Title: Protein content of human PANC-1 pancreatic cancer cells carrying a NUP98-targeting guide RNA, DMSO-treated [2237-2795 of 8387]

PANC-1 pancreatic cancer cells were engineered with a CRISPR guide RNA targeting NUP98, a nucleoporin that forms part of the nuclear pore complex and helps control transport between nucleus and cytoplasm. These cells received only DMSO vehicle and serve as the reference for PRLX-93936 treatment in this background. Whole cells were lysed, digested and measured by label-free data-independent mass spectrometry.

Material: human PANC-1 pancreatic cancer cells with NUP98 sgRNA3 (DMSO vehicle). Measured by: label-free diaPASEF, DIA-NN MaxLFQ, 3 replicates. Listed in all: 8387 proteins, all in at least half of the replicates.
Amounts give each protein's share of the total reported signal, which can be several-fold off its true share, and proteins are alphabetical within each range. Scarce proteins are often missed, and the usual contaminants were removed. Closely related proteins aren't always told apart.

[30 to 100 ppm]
- AAGAB
- ABCD1
- ABHD11
- ACAA1
- ACAA2
- ACACA
- ACADS
- ACADSB
- ACTB
- ADAM10
- ADD1
- ADNP
- ADPGK
- ADPRS
- ADRM1
- AFDN
- AFG2A
- AGFG2
- AGL
- AKAP8
- AKT1
- ALDH3A2
- ANAPC7
- AP1S1
- AP1S3
- AP2S1
- AP3D1
- APLP2
- APOE
- ARAF
- ARFGAP1
- ARFGAP3
- ARFGEF1
- ARFIP2
- ARHGEF12
- ARHGEF2
- ARMC10
- ARMC6
- ARMC8
- ASCC2
- ASCC3
- ATAD1
- ATAD2
- ATG4B
- ATL2
- ATP2B1
- ATP5MJ
- ATP6AP2
- BABAM2
- BAX
- BCKDHB
- BCS1L
- BID
- BIN1
- BLOC1S6
- BMS1
- BORCS6
- BPNT2
- BSDC1
- C12orf57
- C5orf22
- CAB39L
- CARM1
- CASP2
- CCP110
- CCS
- CD109
- CD70
- CD81
- CD99L2
- CDC20
- CDK11B
- CDK5
- CDK5RAP3
- CENPF
- CENPV
- CERT1
- CHD1L
- CHID1
- CHLSN
- CHM
- CHMP2A
- CHMP3
- CHMP6
- CHRAC1
- CIP2A
- CNP
- CNPY3
- COASY
- COG6
- COIL
- COMMD10
- COMMD3
- COMMD8
- COPS5
- COPS7B
- CPOX
- CPSF3
- CPT2
- CRELD2
- CRYZL1
- CTBP1
- CTNNA2
- CTSZ
- CUL2
- CUL4A
- CWC22
- CWF19L1
- CYP51A1
- DCAF7
- DCAF8
- DCTD
- DDX10
- DDX24
- DEGS1
- DERL1
- DHX16
- DHX32
- DIMT1
- DIS3
- DLGAP5
- DNAJC3
- DNAJC7
- DNASE2
- DNTTIP2
- DOCK7
- DPCD
- DPM1
- DPP9
- DPY19L1
- DST
- DUSP12
- DYNLT1
- EARS2
- ECE2
- EFL1
- EI24
- EIF2B4
- EIF4E2
- ELAVL2
- EMC7
- ENAH
- ENY2
- EPB41L5
- EPN1
- EPS15
- ERAL1
- ERMP1
- ESF1
- EXOSC2
- EXOSC9
- FADD
- FAM98A
- FDX1
- FKBP5
- FLOT2
- FMR1
- FNBP1L
- FOXK1
- FRYL
- FXR2
- GABARAP
- GAK
- GALK1
- GALNS
- GAMT
- GATAD2B
- GATD1
- GCC2
- GCSH
- GEMIN8
- GET4
- GFUS
- GGA3
- GM2A
- GMPPA
- GNL1
- GNL3L
- GNPNAT1
- GOLPH3
- GON7
- GOPC
- GOSR1
- GPATCH1
- GPATCH4
- GPX8
- GSR
- GTF2E2
- GTF3C1
- GYS1
- H1-0
- H1-10
- HARS2
- HDAC4
- HDDC2
- HEATR5A
- HEBP1
- HELLS
- HEXA
- HGH1
- HIBADH
- HMG20A
- HMGCS1
- HNRNPLL
- HRAS
- HSD17B11
- HSPA14
- HSPA1L
- HSPA2
- IDH3G
- IDI1
- IFT88
- IMP3
- ING5
- INTS1
- INTS14
- IPO11
- IPO8
- IRAK1
- IRF2BP2
- ISG15
- ITGA5
- ITGA6
- ITPR3
- KDM2A
- KIF23
- KIF4A
- KMT2A
- LAMTOR1
- LAMTOR5
- LANCL2
- LAS1L
- LDLR
- LIMS1
- LIN7C
- LMAN2L
- LMCD1
- LNPEP
- LRPAP1
- LRRC41
- LSM6
- LTN1
- M6PR
- MACROD1
- MAGED2
- MAGT1
- MAIP1
- MAP1S
- MAP2
- MAP7D1
- MARCKS
- MCCC2
- MCFD2
- MDN1
- ME1
- MED12
- METTL1
- MIEN1
- MLLT11
- MMAB
- MOCS2
- MON2
- MPI
- MRPL13
- MRPL16
- MRPL21
- MRPL24
- MRPL28
- MRPL48
- MRPS11
- MRPS12
- MRPS15
- MRPS18A
- MRPS18B
- MRPS18C
- MRPS2
- MRPS30
- MRPS31
- MRPS33
- MRTFB
- MSTO1
- MTA3
- MVB12A
- MVD
- MYPN
- NAPRT
- NCAPD3
- NCDN
- NDRG3
- NDUFA12
- NDUFAF3
- NDUFAF6
- NDUFB1
- NDUFB5
- NDUFB8
- NDUFC2
- NDUFS6
- NECAP2
- NELFB
- NELFCD
- NELFE
- NF2
- NFKB1
- NFKB2
- NFU1
- NKTR
- NLE1
- NLN
- NMNAT1
- NOL10
- NOL6
- NOSIP
- NQO2
- NSUN5
- NUDCD2
- NUDT3
- NUFIP2
- NUP160
- NUP188
- NUP35
- NUP50
- NUP54
- NUP88
- NUP98
- NXF1
- OCIAD1
- OCIAD2
- ORC2
- ORC3
- ORMDL2
- OSBP
- P3H2
- P4HA2
- PANX1
- PAPSS1
- PASK
- PC
- PDLIM5
- PDLIM7
- PELO
- PELP1
- PEX14
- PFKL
- PHAX
- PHLDB1
- PI4K2A
- PIGU
- PIP4K2A
- PITHD1
- PLAA
- PLBD2
- PLPBP
- PLRG1
- PMPCA
- PMPCB
- POFUT2
- POLA1
- POLR1D
- POLR2A
- POLR2C
- POLR2D
- POLR2H
- POLR2I
- POLR3A
- PPIAL4G
- PPIL4
- PPM1F
- PPP1R10
- PPP1R18
- PPP1R9B
- PPP2R2A
- PPP3CA
- PPP4C
- PPWD1
- PRCC
- PRIM2
- PRKAB1
- PRKACA
- PRKAG1
- PRKCI
- PRMT3
- PRP4K
- PRPF3
- PRPF38A
- PRPS2
- PRRC2A
- PRRC2C
- PSME4
- PTBP2
- PTBP3
- PTCD3
- PTK2
- PTP4A2
- PURA
- PUS1
- PWP2
- PYCR2
- QNG1
- QRICH1
- QTRT2
- RAB13
- RAB31
- RAB32
- RAB35
- RAB3GAP1
- RAB3GAP2
- RAB4B
- RAB5A
- RACGAP1
- RAD21
- RAD9A
- RAE1
- RANBP3
- RAP1GDS1
- RAP2B
- RARS2
- RBM17
- RBM34
- RBM7
- RCOR1
- RDH13
- RFC3
- RIPK1
- RMDN1
- RNGTT
- RPP40
- RPUSD2
- RRAGC
- RRAS
- RRM2B
- RRP15
- RRP8
- RTKN
- RWDD1
- S100A16
- SAMHD1
- SCAMP1
- SCAMP2
- SCFD1
- SCOC
- SCRN3
- SCYL2
- SDCBP
- SDF2L1
- SEC16A
- SEC24A
- SEC62
- SEL1L
- SELENOT
- SEPHS1
- SERPINB9
- SH3PXD2B
- SHOC2
- SIRT1
- SKIC2
- SKIC8
- SLC2A1
- SLC35A4
- SLC35F2
- SLC38A2
- SLK
- SMARCAD1
- SMYD5
- SNTB2
- SNUPN
- SNX4
- SON
- SPC24
- SPCS3
- SRA1
- SREK1
- SRGAP1
- SRPK1
- SRPK2
- SRSF5
- SSU72
- STAM
- STAMBP
- STAT5B
- STEAP3
- STRN3
- STXBP1
- SUCLA2
- SUGP1
- SUN1
- SUPV3L1
- SYMPK
- SYNM
- TACC2
- TANC2
- TAPBP
- TBC1D15
- TBC1D5
- TCEAL4
- TFB1M
- TFB2M
- THEM6
- THOC1
- THOP1
- TIMM8B
- TJP1
- TJP2
- TKFC
- TMX4
- TNFAIP2
- TNPO2
- TOMM34
- TP53RK
- TPRG1L
- TPRKB
- TRIP10
- TRMT1L
- TRMT6
- TRMT61A
- TSFM
- TSR2
- TTLL12
- TTYH3
- UACA
- UBA3
- UBE2A
- UBE2O
- UBE2T
- UBE3A
- UBE3C
- UBL5
- UBQLN4
- UBR3
- UCK2
- UHRF1
- UNC45A
- URI1
- USP10
- USP11
- USP28
- USP8
- UTP3
- VAC14
- VAMP8
- VAV2
- VKORC1L1
- VPS16
- VPS28
- VPS35L
- WASHC3
- WASHC5
- WDR44
- WDR5
- WDR82
- XAB2
- XPO7
- XRCC1
- YLPM1
- YTHDF3
- ZCCHC8
- ZFR
- ZNF148
- ZNF326
- ZNF622